## 5,6-dihydroxyindole-2-carboxylic acid oxidase (TYRP1) in Homo sapiens

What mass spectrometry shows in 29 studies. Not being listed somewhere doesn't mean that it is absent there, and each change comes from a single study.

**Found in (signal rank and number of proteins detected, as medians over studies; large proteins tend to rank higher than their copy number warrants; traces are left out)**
- K029A cells; no. 2 of 6600 (1 study)
- 92-1 cells; no. 15 of 2900 (1 study)
- MNT-1 cells; no. 40 of 5800 (2 studies, 34 to 47)
- UPMD2 cells; no. 41 of 3200 (1 study)
- retinal pigment epithelium; no. 63 of 7100 (1 study)
- iPSC-derived retinal pigment epithelium; no. 130 of 7600 (1 study)
- OMM2.3 cells; no. 99 of 3300 (1 study)
- OMM2.5 cells; no. 160 of 3400 (1 study)
- MEL202 R625G-DEG cells; no. 380 of 7900 (1 study)
- iris; no. 300 of 2800 (1 study)
- UPMM2 cells; no. 320 of 3000 (1 study)
- UPMM3 cells; no. 360 of 3200 (1 study)
- aqueous humor; no. 330 of 700 (3 studies, 190 to 410)
- hair shaft; no. 260 of 440 (1 study)
- vitreous humor; no. 340 of 600 (2 studies, 320 to 370)
- melanoma; no. 1800 of 4800 (1 study)
- SK-MEL-239 cells; no. 2000 of 4700 (1 study)
- skin; no. 3500 of 5400 (1 study)
- skin organoid epidermis; no. 4600 of 7100 (1 study)
- SK-MEL-28 cells; no. 5800 of 11000 (1 study)
- MCF-7 cells; no. 4900 of 7400 (1 study)
- organotypic epidermis; no. 4700 of 6700 (1 study)

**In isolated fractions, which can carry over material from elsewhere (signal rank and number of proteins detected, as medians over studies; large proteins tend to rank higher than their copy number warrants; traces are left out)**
- retinal pigment epithelium, mitochondria-enriched fraction; no. 200 of 4100 (1 study)
- OMM2.5 cells, extracellular vesicles; no. 210 of 1600 (1 study)
- ARPE-19 cells, late endosomes; no. 330 of 2400 (1 study)
- ARPE-19 cells, extracellular vesicles; no. 290 of 1700 (1 study)
- metastatic melanoma tissue, extracellular vesicles; no. 550 of 6000 (1 study)

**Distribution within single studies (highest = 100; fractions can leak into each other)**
- autonomic ganglia cancer cell lines 100, skin cancer cell lines 80, thyroid cancer cells 7

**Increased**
- human A673 Ewing sarcoma cells with doxycycline-inducible EWSR1-FLI1 shRNA | doxycycline-induced EWSR1-FLI1 knockdown vs untreated | 2.4x (n=3)
- human SK-ES-1 Ewing sarcoma cells with doxycycline-inducible EWSR1-FLI1 shRNA | doxycycline-induced EWSR1-FLI1 knockdown vs untreated | 1.8x (n=3)

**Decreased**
- human K029A melanoma cells | chronic BRAF-inhibitor resistant vs parental, both DMSO-treated | 43x (n=3)
- human MCF7 breast cancer cells | long-term estrogen-deprived (LTED) vs parental, both serum-starved and unstimulated | quantified only in parental 0 min (n=3)
- human MCF7 breast cancer cells | tamoxifen-resistant (TAMR) vs parental, both serum-starved and unstimulated | quantified only in parental 0 min (n=3)
- human MCF7 breast cancer cells | long-term estrogen-deprived (LTED) cells in their own estrogen-free medium vs parental cells in normal medium | quantified only in parental (n=3)
- human MCF7 breast cancer cells | tamoxifen-resistant (TAMR) cells with 4-hydroxytamoxifen vs parental cells in normal medium | quantified only in parental (n=3)
- human induced pluripotent stem cell-derived retinal pigment epithelium monolayers | 12 h after enzymatic dissociation vs undissociated monolayer | 1.4x (n=3)
- human induced pluripotent stem cell-derived retinal pigment epithelium monolayers | 48 h after enzymatic dissociation vs undissociated monolayer | 2.1x (n=3)
- human SK-MEL-239 BRAF V600E melanoma cells | KSR1 knockout vs parental | 22x (n=3)